## Danio rerio pdcd4b, Programmed cell death protein 4

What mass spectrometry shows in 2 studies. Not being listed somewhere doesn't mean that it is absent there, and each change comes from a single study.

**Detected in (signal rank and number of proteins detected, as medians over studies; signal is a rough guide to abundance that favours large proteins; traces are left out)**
• liver — no. 3300 of 5200 (1 study)

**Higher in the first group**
• zebrafish PAC2 embryonic cell line cultured cells; day 28 (late stationary phase) vs day 4 (early exponential phase): quantified only in day 28 (n=3)
• zebrafish PAC2 embryonic cell line cultured cells; day 18 (early stationary phase) vs day 7 (mid-exponential phase): 3.7x (n=3)